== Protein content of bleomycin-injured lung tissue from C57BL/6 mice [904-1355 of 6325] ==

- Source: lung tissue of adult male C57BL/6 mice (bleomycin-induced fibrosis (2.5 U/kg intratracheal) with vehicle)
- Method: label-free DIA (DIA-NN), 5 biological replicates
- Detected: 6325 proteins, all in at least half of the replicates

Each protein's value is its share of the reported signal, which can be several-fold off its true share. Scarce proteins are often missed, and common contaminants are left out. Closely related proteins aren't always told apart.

- Ndufs3, NADH dehydrogenase [ubiquinone] iron-sulfur protein 3, mitochondrial — 0.017%
- Myh6/Myh7, Myosin-6 — 0.017%
- Idh3b, Isocitrate dehydrogenase [NAD] subunit, mitochondrial — 0.017%
- Dnajb11, DnaJ homolog subfamily B member 11 — 0.017%
- Fabp4, Fatty acid-binding protein, adipocyte — 0.017%
- Hk2, Hexokinase-2 — 0.017%
- Vdac1, Non-selective voltage-gated ion channel VDAC1 — 0.017%
- Dcxr, L-xylulose reductase — 0.017%
- Kif5b, Kinesin-1 heavy chain — 0.017%
- Lin7c, Protein lin-7 homolog C — 0.017%
- Tgfb1i1, Transforming growth factor beta-1-induced transcript 1 protein — 0.017%
- Fh, Fumarate hydratase, mitochondrial — 0.017%
- B2m, Beta-2-microglobulin — 0.017%
- Farsa, Phenylalanine--tRNA ligase alpha subunit — 0.017%
- Fdps, Farnesyl pyrophosphate synthase — 0.017%
- Epb41, Protein 4.1 — 0.017%
- Ranbp10, Ran-binding protein 10 — 0.017%
- S100a1, Protein S100-A1 — 0.017%
- Hadha, Trifunctional enzyme subunit alpha, mitochondrial — 0.017%
- Me1, NADP-dependent malic enzyme — 0.017%
- Actr1a/Actr1b, Alpha-centractin — 0.016%
- Mri1, Methylthioribose-1-phosphate isomerase — 0.016%
- Arf5, ADP-ribosylation factor 5 — 0.016%
- Atp6v1h, V-type proton ATPase subunit H — 0.016%
- Cryab, Alpha-crystallin B chain — 0.016%
- Pdap1, 28 kDa heat- and acid-stable phosphoprotein — 0.016%
- Sec31a, Protein transport protein Sec31A — 0.016%
- Clu, Clusterin — 0.016%
- Pura, Transcriptional activator protein Pur-alpha — 0.016%
- Rps23, Small ribosomal subunit protein uS12 — 0.016%
- Atp5f1c, ATP synthase F(1) complex subunit gamma, mitochondrial — 0.016%
- Sec24c, SEC24 homolog C, COPII coat complex component — 0.016%
- Arl6ip5, PRA1 family protein 3 — 0.016%
- Psmb4, Proteasome subunit beta type-4 — 0.016%
- Dhrs1, Dehydrogenase/reductase SDR family member 1 — 0.016%
- Usp14, Ubiquitin carboxyl-terminal hydrolase 14 — 0.016%
- Pfkp, ATP-dependent 6-phosphofructokinase, platelet type — 0.016%
- Dctn1, Dynactin subunit 1 — 0.016%
- Itih4, Inter alpha-trypsin inhibitor, heavy chain 4 — 0.016%
- Pfdn5, Prefoldin subunit 5 — 0.016%
- Pls1, Plastin-1 — 0.016%
- Pdxk, Pyridoxal kinase — 0.016%
- Snrpd1, Small nuclear ribonucleoprotein Sm D1 — 0.016%
- Pak2, Serine/threonine-protein kinase PAK 2 — 0.016%
- Atp5mk, ATP synthase F(0) complex subunit k, mitochondrial — 0.016%
- Jup, Junction plakoglobin — 0.016%
- Ppp1r12a, Protein phosphatase 1 regulatory subunit 12A — 0.016%
- Lrpap1, Alpha-2-macroglobulin receptor-associated protein — 0.016%
- Lap3, Cytosol aminopeptidase — 0.016%
- Coro1b, Coronin-1B — 0.016%
- Erh, Enhancer of rudimentary homolog — 0.016%
- Ly6c1/Ly6c2, Lymphocyte antigen 6C1 — 0.016%
- Pccb, Propionyl-CoA carboxylase beta chain, mitochondrial — 0.016%
- Cnn3, Calponin-3 — 0.016%
- Ybx3, Y-box-binding protein 3 — 0.016%
- Spcs2, Signal peptidase complex subunit 2 — 0.016%
- Manf, Mesencephalic astrocyte-derived neurotrophic factor — 0.016%
- Pdlim5, PDZ and LIM domain protein 5 — 0.016%
- Cops8, COP9 signalosome complex subunit 8 — 0.016%
- Prg2, Bone marrow proteoglycan — 0.016%
- Arl8a/Arl8b, ADP-ribosylation factor-like protein 8A — 0.016%
- Col6a3, Collagen alpha-3(VI) chain — 0.016%
- Tmt1a, Methyltransferase like 7A1 — 0.016%
- Akap12, A-kinase anchor protein 12 — 0.016%
- Rpl19, Large ribosomal subunit protein eL19 — 0.016%
- Hsd17b4, Peroxisomal multifunctional enzyme type 2 — 0.016%
- Rab18, Ras-related protein Rab-18 — 0.016%
- Naxe, NAD(P)H-hydrate epimerase — 0.016%
- Oga, Protein O-GlcNAcase — 0.016%
- Tsg101, Tumor susceptibility gene 101 protein — 0.016%
- Eml2, Echinoderm microtubule-associated protein-like 2 — 0.016%
- Tpd52, Tumor protein D52 — 0.016%
- H2-K1, H-2 class I histocompatibility antigen, K-B alpha chain — 0.015%
- Aldh16a1, Aldehyde dehydrogenase family 16 member A1 — 0.015%
- Abce1, ATP-binding cassette sub-family E member 1 — 0.015%
- Gorasp2, Golgi reassembly-stacking protein 2 — 0.015%
- Ogn, Mimecan — 0.015%
- Cyp2b19/Cyp2b9/Cyp2b10, Cytochrome P450 2B19 — 0.015%
- Ppp1r14a, Protein phosphatase 1 regulatory subunit 14A — 0.015%
- Naxd, ATP-dependent (S)-NAD(P)H-hydrate dehydratase — 0.015%
- Arf4, ADP-ribosylation factor 4 — 0.015%
- Pcna, Proliferating cell nuclear antigen — 0.015%
- Ambp, Protein AMBP — 0.015%
- Ramp2, Receptor activity-modifying protein 2 — 0.015%
- Ptgfrn, Prostaglandin F2 receptor negative regulator — 0.015%
- Naga, Alpha-N-acetylgalactosaminidase — 0.015%
- Arg1, Arginase-1 — 0.015%
- Eif5, Eukaryotic translation initiation factor 5 — 0.015%
- Dynlrb1, Dynein light chain roadblock-type 1 — 0.015%
- Sacm1l, Phosphatidylinositol-3-phosphatase SAC1 — 0.015%
- Cyfip2/Cyfip1, Cytoplasmic FMR1-interacting protein 2 — 0.015%
- Picalm, Phosphatidylinositol-binding clathrin assembly protein — 0.015%
- Nono, Non-POU domain-containing octamer-binding protein — 0.015%
- Trim28, Transcription intermediary factor 1-beta — 0.015%
- Ifit3, Interferon-induced protein with tetratricopeptide repeats 3 — 0.015%
- Galk1, Galactokinase — 0.015%
- Mtap, S-methyl-5'-thioadenosine phosphorylase — 0.015%
- Sgta, Small glutamine-rich tetratricopeptide repeat-containing protein alpha — 0.015%
- Epm2aip1, EPM2A-interacting protein 1 — 0.015%
- Psmd6, 26S proteasome non-ATPase regulatory subunit 6 — 0.015%
- Dr1, Protein Dr1 — 0.015%
- Vamp3/Vamp2, Vesicle-associated membrane protein 3 — 0.015%
- Tmod3, Tropomodulin-3 — 0.015%
- Nucb2, Nucleobindin-2 — 0.015%
- Rbmxl1/Rbmx, RNA binding motif protein, X-linked-like-1 — 0.015%
- Rpl14, Large ribosomal subunit protein eL14 — 0.015%
- Acat1, Acetyl-CoA acetyltransferase, mitochondrial — 0.015%
- Nmi, N-myc-interactor — 0.015%
- Tmed5, Transmembrane emp24 domain-containing protein 5 — 0.015%
- Igfbp7, Insulin-like growth factor-binding protein 7 — 0.015%
- Pdcd5, Programmed cell death protein 5 — 0.015%
- Sars1, Serine--tRNA ligase, cytoplasmic — 0.015%
- Ptgr1, Prostaglandin reductase 1 — 0.015%
- Zc3h15, Zinc finger CCCH domain-containing protein 15 — 0.015%
- Lypla1, Acyl-protein thioesterase 1 — 0.015%
- Qdpr, Dihydropteridine reductase — 0.015%
- She, SH2 domain-containing adapter protein E — 0.015%
- Ctps1, CTP synthase 1 — 0.015%
- Psme3, Proteasome activator complex subunit 3 — 0.015%
- Lmo7, LIM domain only 7 — 0.015%
- Rtn1, Reticulon-1 — 0.015%
- Pxn, Paxillin — 0.015%
- Gstt1, Glutathione S-transferase theta-1 — 0.015%
- Slc3a2, Amino acid transporter heavy chain SLC3A2 — 0.015%
- Gps1, COP9 signalosome complex subunit 1 — 0.015%
- Tars1, Threonine--tRNA ligase 1, cytoplasmic — 0.015%
- Cdh1, Cadherin-1 — 0.015%
- Uggt1, UDP-glucose:glycoprotein glucosyltransferase 1 — 0.015%
- Ndufa9, NADH dehydrogenase [ubiquinone] 1 alpha subcomplex subunit 9, mitochondrial — 0.015%
- Ethe1, Persulfide dioxygenase ETHE1, mitochondrial — 0.015%
- Plec, Plectin — 0.015%
- Atp6v1e1, V-type proton ATPase subunit E 1 — 0.015%
- Abhd12, Lysophosphatidylserine lipase ABHD12 — 0.015%
- Paics, Bifunctional phosphoribosylaminoimidazole carboxylase/phosphoribosylaminoimidazole succinocarboxamide synthetase — 0.015%
- Coro6/Coro1c, Coronin-6 — 0.015%
- Ckmt1, Creatine kinase U-type, mitochondrial — 0.014%
- Mycbp, c-Myc-binding protein — 0.014%
- Clta, Clathrin light chain A — 0.014%
- Golph3, Golgi phosphoprotein 3 — 0.014%
- Get3, ATPase GET3 — 0.014%
- Dbt, Lipoamide acyltransferase component of branched-chain alpha-keto acid dehydrogenase complex, mitochondrial — 0.014%
- Plin3, Perilipin-3 — 0.014%
- Got2, Aspartate aminotransferase, mitochondrial — 0.014%
- Npc2, NPC intracellular cholesterol transporter 2 — 0.014%
- Acot1/Acot2, Acyl-coenzyme A thioesterase 1 — 0.014%
- Sgpl1, Sphingosine-1-phosphate lyase 1 — 0.014%
- Uqcrfs1, Cytochrome b-c1 complex subunit Rieske, mitochondrial — 0.014%
- Mxra7, Matrix-remodeling-associated protein 7 — 0.014%
- Mmut, Methylmalonyl-CoA mutase, mitochondrial — 0.014%
- Sar1b, Small COPII coat GTPase SAR1B — 0.014%
- Strn, Striatin — 0.014%
- Ctss, Cathepsin S — 0.014%
- Fblim1, Filamin-binding LIM protein 1 — 0.014%
- Mical1, [F-actin]-monooxygenase MICAL1 — 0.014%
- Psmd12, 26S proteasome non-ATPase regulatory subunit 12 — 0.014%
- Lrrc59, Leucine-rich repeat-containing protein 59 — 0.014%
- Napa, Alpha-soluble NSF attachment protein — 0.014%
- Lypla2, Acyl-protein thioesterase 2 — 0.014%
- Txnrd1, Thioredoxin reductase 1, cytoplasmic — 0.014%
- Ap2a1, AP-2 complex subunit alpha-1 — 0.014%
- Itga3, Integrin alpha-3 — 0.014%
- Map2k1, Dual specificity mitogen-activated protein kinase kinase 1 — 0.014%
- Mtmr10, Myotubularin-related protein 10 — 0.014%
- Tfg, TFG protein — 0.014%
- Snrnp200, U5 small nuclear ribonucleoprotein 200 kDa helicase — 0.014%
- Add3, Gamma-adducin — 0.014%
- Skic8, Superkiller complex protein 8 — 0.014%
- Anp32a, Acidic leucine-rich nuclear phosphoprotein 32 family member A — 0.014%
- Add1, Alpha-adducin — 0.014%
- Nt5dc1, 5'-nucleotidase domain-containing protein 1 — 0.014%
- Fubp1, Far upstream element-binding protein 1 — 0.014%
- Maob, Amine oxidase [flavin-containing] B — 0.014%
- Parp14, Protein mono-ADP-ribosyltransferase PARP14 — 0.014%
- Lrrfip1, Leucine-rich repeat flightless-interacting protein 1 — 0.014%
- Xpnpep1, Xaa-Pro aminopeptidase 1 — 0.014%
- Rbp1, Retinol-binding protein 1 — 0.014%
- Aimp2, Aminoacyl tRNA synthase complex-interacting multifunctional protein 2 — 0.014%
- Eif2a, Eukaryotic translation initiation factor 2A — 0.014%
- Tpm2, Tropomyosin beta chain — 0.014%
- Idh3g, Isocitrate dehydrogenase [NAD] subunit gamma 1, mitochondrial — 0.014%
- Fkbp2, Peptidyl-prolyl cis-trans isomerase FKBP2 — 0.014%
- Cox6b1, Cytochrome c oxidase subunit 6B1 — 0.014%
- Pcca, Propionyl-CoA carboxylase alpha chain, mitochondrial — 0.014%
- Septin9, Septin-9 — 0.014%
- Tuba8, Tubulin alpha-8 chain — 0.014%
- Qki, KH domain-containing RNA-binding protein QKI — 0.014%
- Lmnb1, Lamin-B1 — 0.014%
- Nsf, Vesicle-fusing ATPase — 0.014%
- Cd200, OX-2 membrane glycoprotein — 0.014%
- Ehbp1l1, EH domain-binding protein 1-like protein 1 — 0.014%
- Eif3e, Eukaryotic translation initiation factor 3 subunit E — 0.014%
- Mtrex, Exosome RNA helicase MTR4 — 0.014%
- Lamb1, Laminin subunit beta-1 — 0.014%
- Hnrnpr, Heterogeneous nuclear ribonucleoprotein Q — 0.014%
- Sparc, SPARC — 0.014%
- Sf3b2, Splicing factor 3B subunit 2 — 0.014%
- Tm9sf3, Transmembrane 9 superfamily member 3 — 0.014%
- Eps8l2, Epidermal growth factor receptor kinase substrate 8-like protein 2 — 0.014%
- Osbp, Oxysterol-binding protein 1 — 0.014%
- Lsm3, U6 snRNA-associated Sm-like protein LSm3 — 0.014%
- Rps27l, Small ribosomal subunit protein eS27-like — 0.014%
- Ppic, Peptidyl-prolyl cis-trans isomerase C — 0.014%
- Ddi2, Protein DDI1 homolog 2 — 0.014%
- Gls, Glutaminase kidney isoform, mitochondrial — 0.014%
- Patj, InaD-like protein — 0.013%
- Rpl18a, Large ribosomal subunit protein eL20 — 0.013%
- Mapk1, Mitogen-activated protein kinase 1 — 0.013%
- Dync1li1, Cytoplasmic dynein 1 light intermediate chain 1 — 0.013%
- Dynll2, Dynein light chain 2, cytoplasmic — 0.013%
- Lbr, Delta(14)-sterol reductase LBR — 0.013%
- Smpd2, Sphingomyelin phosphodiesterase 2 — 0.013%
- Mff, Mitochondrial fission factor — 0.013%
- Ttc38, Tetratricopeptide repeat protein 38 — 0.013%
- C1qbp, Complement component 1 Q subcomponent-binding protein, mitochondrial — 0.013%
- Arhgap35, Rho GTPase-activating protein 35 — 0.013%
- Cbx3, Chromobox protein homolog 3 — 0.013%
- Bpnt1, 3'(2'),5'-bisphosphate nucleotidase 1 — 0.013%
- Psmd3, 26S proteasome non-ATPase regulatory subunit 3 — 0.013%
- Fbln5, Fibulin-5 — 0.013%
- Gda, Guanine deaminase — 0.013%
- Myh14, Myosin-14 — 0.013%
- Serpinb1a, Leukocyte elastase inhibitor A — 0.013%
- Phf3, PHD finger protein 3 — 0.013%
- Srsf3, Serine/arginine-rich splicing factor 3 — 0.013%
- Cmpk2, UMP-CMP kinase 2, mitochondrial — 0.013%
- MGI:2146908, Uncharacterized protein C6orf132 homolog — 0.013%
- Ighg1, Ig gamma-1 chain C region, membrane-bound form — 0.013%
- Rabgap1, Rab GTPase-activating protein 1 — 0.013%
- Ugdh, UDP-glucose 6-dehydrogenase — 0.013%
- Psmb8, Proteasome subunit beta type-8 — 0.013%
- Gmppb, Mannose-1-phosphate guanylyltransferase catalytic subunit beta — 0.013%
- Septin8, Septin-8 — 0.013%
- Lsm12, Protein LSM12 — 0.013%
- Xdh, Xanthine dehydrogenase/oxidase — 0.013%
- Acyp2, Acylphosphatase-2 — 0.013%
- Atp5pd, ATP synthase peripheral stalk subunit d, mitochondrial — 0.013%
- Nceh1, Neutral cholesterol ester hydrolase 1 — 0.013%
- Plbd1, Phospholipase B-like 1 — 0.013%
- Oxct1, Succinyl-CoA:3-ketoacid coenzyme A transferase 1, mitochondrial — 0.013%
- Uba5, Ubiquitin-like modifier-activating enzyme 5 — 0.013%
- Ddb1, DNA damage-binding protein 1 — 0.013%
- Tpp2, Tripeptidyl-peptidase 2 — 0.013%
- Sec23ip, SEC23-interacting protein — 0.013%
- Cse1l, Exportin-2 — 0.013%
- Ccs, Copper chaperone for superoxide dismutase — 0.013%
- Gnb1, Guanine nucleotide-binding protein G(I)/G(S)/G(T) subunit beta-1 — 0.013%
- Ppp1r21, Protein phosphatase 1 regulatory subunit 21 — 0.013%
- Mtch2, Mitochondrial carrier homolog 2 — 0.013%
- Ppp1cc, Serine/threonine-protein phosphatase PP1-gamma catalytic subunit — 0.013%
- Bin2, Bridging integrator 2 — 0.013%
- Bcap31, B-cell receptor-associated protein 31 — 0.013%
- Gucy1a1, Guanylate cyclase soluble subunit alpha-1 — 0.013%
- Comt, Catechol O-methyltransferase — 0.013%
- Plpbp, Pyridoxal phosphate homeostasis protein — 0.013%
- Lyn, Tyrosine-protein kinase Lyn — 0.013%
- Snx1, Sorting nexin-1 — 0.013%
- Metap2, Methionine aminopeptidase 2 — 0.013%
- Gpd2, Glycerol-3-phosphate dehydrogenase, mitochondrial — 0.013%
- Dab2, Disabled homolog 2 — 0.013%
- Acat2, Acetyl-CoA acetyltransferase, cytosolic — 0.013%
- Letm1, Mitochondrial proton/calcium exchanger protein — 0.013%
- Uqcr10, Cytochrome b-c1 complex subunit 9 — 0.013%
- Arpin, Arpin — 0.013%
- Rab8b, Ras-related protein Rab-8B — 0.013%
- Spta1, Spectrin alpha chain, erythrocytic 1 — 0.013%
- Fkbp10, Peptidyl-prolyl cis-trans isomerase FKBP10 — 0.013%
- Tiprl, TIP41-like protein — 0.013%
- Aldh3a2, Aldehyde dehydrogenase family 3 member A2 — 0.013%
- Npepps, Puromycin-sensitive aminopeptidase — 0.013%
- Cyp2b9/Cyp2b10, Cytochrome P450 2B9 — 0.012%
- Psmd14, 26S proteasome non-ATPase regulatory subunit 14 — 0.012%
- Ppm1f, Protein phosphatase 1F — 0.012%
- Oxsr1, Serine/threonine-protein kinase OSR1 — 0.012%
- G3bp1, Ras GTPase-activating protein-binding protein 1 — 0.012%
- Des, Desmin — 0.012%
- Dguok, Deoxyguanosine kinase, mitochondrial — 0.012%
- Erp29, Endoplasmic reticulum resident protein 29 — 0.012%
- Rab21, Ras-related protein Rab-21 — 0.012%
- Sec23a, Protein transport protein Sec23A — 0.012%
- Cadm1, Cell adhesion molecule 1 — 0.012%
- Uso1, General vesicular transport factor p115 — 0.012%
- Gltp, Glycolipid transfer protein — 0.012%
- F11r, Junctional adhesion molecule A — 0.012%
- Eno2, Gamma-enolase — 0.012%
- Tmed10, Transmembrane emp24 domain-containing protein 10 — 0.012%
- Gspt1, Eukaryotic peptide chain release factor GTP-binding subunit ERF3A — 0.012%
- Iars2, Isoleucine--tRNA ligase, mitochondrial — 0.012%
- Ndufs1, NADH-ubiquinone oxidoreductase 75 kDa subunit, mitochondrial — 0.012%
- Aco1, Cytoplasmic aconitate hydratase — 0.012%
- Tut7, Terminal uridylyltransferase 7 — 0.012%
- Eng, Endoglin — 0.012%
- Atp6v1b2, V-type proton ATPase subunit B, brain isoform — 0.012%
- Api5, Apoptosis inhibitor 5 — 0.012%
- Eif3j1/Eif3j2, Eukaryotic translation initiation factor 3 subunit J-A — 0.012%
- Impdh2, Inosine-5'-monophosphate dehydrogenase 2 — 0.012%
- Gpd1l, Glycerol-3-phosphate dehydrogenase 1-like protein — 0.012%
- Acad9, Complex I assembly factor ACAD9, mitochondrial — 0.012%
- Sntb2, Beta-2-syntrophin — 0.012%
- Slc25a3, Solute carrier family 25 member 3 — 0.012%
- Psma2, Proteasome subunit alpha type-2 — 0.012%
- Fn1, Fibronectin — 0.012%
- Pgam2, Phosphoglycerate mutase 2 — 0.012%
- Pfdn4, Prefoldin subunit 4 — 0.012%
- Gsk3b, Glycogen synthase kinase-3 beta — 0.012%
- Plaa, Phospholipase A-2-activating protein — 0.012%
- Gstt2, Glutathione S-transferase theta-2 — 0.012%
- Mapk9, Mitogen-activated protein kinase 9 — 0.012%
- Rnf213, E3 ubiquitin-protein ligase RNF213 — 0.012%
- Lamtor5, Ragulator complex protein LAMTOR5 — 0.012%
- Rbpms, RNA-binding protein with multiple splicing — 0.012%
- Pde5a, cGMP-specific 3',5'-cyclic phosphodiesterase — 0.012%
- Atp6v1g1, V-type proton ATPase subunit G 1 — 0.012%
- Cr1l, Complement component receptor 1-like protein — 0.012%
- Krt18, Keratin, type I cytoskeletal 18 — 0.012%
- Sec24d, SEC24 homolog D, COPII coat complex component — 0.012%
- Ndufv1, NADH dehydrogenase [ubiquinone] flavoprotein 1, mitochondrial — 0.012%
- Lamc1, Laminin subunit gamma-1 — 0.012%
- Aifm1, Apoptosis-inducing factor 1, mitochondrial — 0.012%
- Mrc1, Macrophage mannose receptor 1 — 0.012%
- Pygl, Glycogen phosphorylase, liver form — 0.012%
- Pycard, Apoptosis-associated speck-like protein containing a CARD — 0.012%
- Lgals9, Galectin-9 — 0.012%
- Ilf3, Interleukin enhancer-binding factor 3 — 0.012%
- Ctnnb1, Catenin beta-1 — 0.012%
- Ptrh2, Peptidyl-tRNA hydrolase 2, mitochondrial — 0.012%
- Stk24, Serine/threonine-protein kinase 24 — 0.012%
- Copz1, Coatomer subunit zeta-1 — 0.012%
- Cfi, Complement factor I — 0.012%
- Sec11a, Signal peptidase complex catalytic subunit SEC11A — 0.012%
- Tnpo1, Transportin-1 — 0.012%
- Gucy1b1, Guanylate cyclase soluble subunit beta-1 — 0.012%
- Eloc, Elongin-C — 0.012%
- Cnn1, Calponin-1 — 0.012%
- Pon2, Serum paraoxonase/arylesterase 2 — 0.012%
- Mob1b/Mob1a, MOB kinase activator 1B — 0.012%
- Atp6v0d1, V-type proton ATPase subunit d 1 — 0.012%
- Efemp1, EGF-containing fibulin-like extracellular matrix protein 1 — 0.012%
- Myl7, Myosin regulatory light chain 2, atrial isoform — 0.012%
- Mtpn, Myotrophin — 0.012%
- Dnm2, Dynamin-2 — 0.012%
- Acsl5, Long-chain-fatty-acid--CoA ligase 5 — 0.012%
- Ptgs1, Prostaglandin G/H synthase 1 — 0.012%
- Prpf19, Pre-mRNA-processing factor 19 — 0.012%
- Stat3, Signal transducer and activator of transcription 3 — 0.012%
- Fbxo30, F-box only protein 30 — 0.012%
- Dhx9, ATP-dependent RNA helicase A — 0.012%
- Ap1m1, AP-1 complex subunit mu-1 — 0.012%
- Mapt, Microtubule-associated protein tau — 0.012%
- Pfkl, ATP-dependent 6-phosphofructokinase, liver type — 0.012%
- Fbn1, Fibrillin-1 — 0.012%
- Pacs1, Phosphofurin acidic cluster sorting protein 1 — 0.012%
- Eif3f, Eukaryotic translation initiation factor 3 subunit F — 0.012%
- Lsm8, U6 snRNA-associated Sm-like protein LSm8 — 0.012%
- Cbr3, Carbonyl reductase [NADPH] 3 — 0.012%
- Ppp1r9b, Neurabin-2 — 0.012%
- Spint2, Kunitz-type protease inhibitor 2 — 0.012%
- Cbfb, Core-binding factor subunit beta — 0.012%
- Dnm1l, Dynamin-1-like protein — 0.012%
- Fndc3a, Fibronectin type-III domain-containing protein 3A — 0.011%
- Rexo2, Oligoribonuclease, mitochondrial — 0.011%
- Snx2, Sorting nexin-2 — 0.011%
- Slc25a11, Mitochondrial 2-oxoglutarate/malate carrier protein — 0.011%
- Endod1, Endonuclease domain-containing 1 protein — 0.011%
- Tbcb, Tubulin-folding cofactor B — 0.011%
- Farp1, FERM, ARHGEF and pleckstrin domain-containing protein 1 — 0.011%
- Slc25a20, Mitochondrial carnitine/acylcarnitine carrier protein — 0.011%
- Psmd4, 26S proteasome non-ATPase regulatory subunit 4 — 0.011%
- Atp6v1d, V-type proton ATPase subunit D — 0.011%
- Spr, Sepiapterin reductase — 0.011%
- Sf3b5, Splicing factor 3B subunit 5 — 0.011%
- Lman2, Vesicular integral-membrane protein VIP36 — 0.011%
- Rcn2, Reticulocalbin-2 — 0.011%
- Thop1, Thimet oligopeptidase — 0.011%
- Tmed9, Transmembrane emp24 domain-containing protein 9 — 0.011%
- Ruvbl1, RuvB-like 1 — 0.011%
- Etf1, Eukaryotic peptide chain release factor subunit 1 — 0.011%
- Cpsf6, Cleavage and polyadenylation specificity factor subunit 6 — 0.011%
- Asah1, Acid ceramidase — 0.011%
- Hagh, Hydroxyacylglutathione hydrolase, mitochondrial — 0.011%
- Prkacb, cAMP-dependent protein kinase catalytic subunit beta — 0.011%
- Aars1, Alanine--tRNA ligase, cytoplasmic — 0.011%
- Ighg2b, Immunoglobulin heavy constant gamma 2B — 0.011%
- Sf1, Splicing factor 1 — 0.011%
- Fhod1, FH1/FH2 domain-containing protein 1 — 0.011%
- Fus, RNA-binding protein FUS — 0.011%
- Kpna4, Importin subunit alpha-3 — 0.011%
- Sptb, Spectrin beta chain, erythrocytic — 0.011%
- Slc6a14, Sodium- and chloride-dependent neutral and basic amino acid transporter B(0+) — 0.011%
- Ppm1g, Protein phosphatase 1G — 0.011%
- Camk2a/Camk2b/Camk2d/…, Calcium/calmodulin-dependent protein kinase type II subunit alpha — 0.011%
- Rps24, Small ribosomal subunit protein eS24 — 0.011%
- Acbd3, Golgi resident protein GCP60 — 0.011%
- Usp47, Ubiquitin carboxyl-terminal hydrolase 47 — 0.011%
- Twf1, Twinfilin-1 — 0.011%
- Vbp1, Prefoldin subunit 3 — 0.011%
- Pald1, Paladin — 0.011%
- Kgd4, Alpha-ketoglutarate dehydrogenase component 4 — 0.011%
- Trip6, Thyroid receptor-interacting protein 6 — 0.011%
- Eif4b, Eukaryotic translation initiation factor 4B — 0.011%
- Lrrk1, Leucine-rich repeat serine/threonine-protein kinase 1 — 0.011%
- Serpina1b, Alpha-1-antitrypsin 1-2 — 0.011%
- Ddx6, Probable ATP-dependent RNA helicase DDX6 — 0.011%
- Hsd17b12, Very-long-chain 3-oxoacyl-CoA reductase — 0.011%
- Suclg2, Succinate--CoA ligase [GDP-forming] subunit beta, mitochondrial — 0.011%
- Otub1, Ubiquitin thioesterase OTUB1 — 0.011%
- Gapvd1, GTPase-activating protein and VPS9 domain-containing protein 1 — 0.011%
- Gng2, Guanine nucleotide-binding protein G(I)/G(S)/G(O) subunit gamma-2 — 0.011%
- Tubal3, Tubulin alpha chain-like 3 — 0.011%
- Gipc2, PDZ domain-containing protein GIPC2 — 0.011%
- Csrp2, Cysteine and glycine-rich protein 2 — 0.011%
- Sqstm1, Sequestosome-1 — 0.011%
- Ndufb3, NADH dehydrogenase [ubiquinone] 1 beta subcomplex subunit 3 — 0.011%
- Amdhd2, N-acetylglucosamine-6-phosphate deacetylase — 0.011%
- Cisd1, CDGSH iron-sulfur domain-containing protein 1 — 0.011%
- Ensa, Alpha-endosulfine — 0.011%
- Gart, Trifunctional purine biosynthetic protein adenosine-3 — 0.011%
- Mindy1, Ubiquitin carboxyl-terminal hydrolase MINDY-1 — 0.011%
- Myh11, Myosin-11 — 0.011%
- Twf2, Twinfilin-2 — 0.011%
- Tubb4a, Tubulin beta-4A chain — 0.011%
- Lars1, Leucine--tRNA ligase, cytoplasmic — 0.011%
- Snap23, Synaptosomal-associated protein 23 — 0.011%
- Lman1, Protein ERGIC-53 — 0.011%
- Abcd3, ATP-binding cassette sub-family D member 3 — 0.011%
- Grhpr, Glyoxylate reductase/hydroxypyruvate reductase — 0.011%
- Hspa1b/Hspa1a, Heat shock 70 kDa protein 1B — 0.011%
- Scly, Selenocysteine lyase — 0.011%
- Gyg1, Glycogenin-1 — 0.011%
- Tsn, Translin — 0.011%
- Cox6a1, Cytochrome c oxidase subunit 6A1, mitochondrial — 0.011%
- Thrap3, Thyroid hormone receptor-associated protein 3 — 0.011%
- Actr1b, Beta-centractin — 0.011%
- Sdhb, Succinate dehydrogenase [ubiquinone] iron-sulfur subunit, mitochondrial — 0.011%
- Prelp, Prolargin — 0.011%
- Dnajc8, DnaJ homolog subfamily C member 8 — 0.011%
- Brk1, Protein BRICK1 — 0.011%
- Znf207, BUB3-interacting and GLEBS motif-containing protein ZNF207 — 0.011%
- Hmgb2, High mobility group protein B2 — 0.011%
- Cpm, Carboxypeptidase M — 0.011%
- Washc2, WASH complex subunit 2 — 0.011%
- Ndufb4, NADH dehydrogenase [ubiquinone] 1 beta subcomplex subunit 4 — 0.011%
- Atp5pb, ATP synthase peripheral stalk subunit b, mitochondrial — 0.011%
- Poldip2, Polymerase delta-interacting protein 2 — 0.011%
- Eif3h, Eukaryotic translation initiation factor 3 subunit H — 0.011%
- Slc44a2, Choline transporter-like protein 2 — 0.011%
- Cyth3, Cytohesin-3 — 0.011%
- Rars1, Arginine--tRNA ligase, cytoplasmic — 0.011%
- Hibch, 3-hydroxyisobutyryl-CoA hydrolase, mitochondrial — 0.011%
- Hnrnpul1, Heterogeneous nuclear ribonucleoprotein U-like protein 1 — 0.011%
- Mug2, Murinoglobulin-2 — 0.011%
- Aldh1a7, Aldehyde dehydrogenase, cytosolic 1 — 0.011%
- Sec22b, Vesicle-trafficking protein SEC22b — 0.011%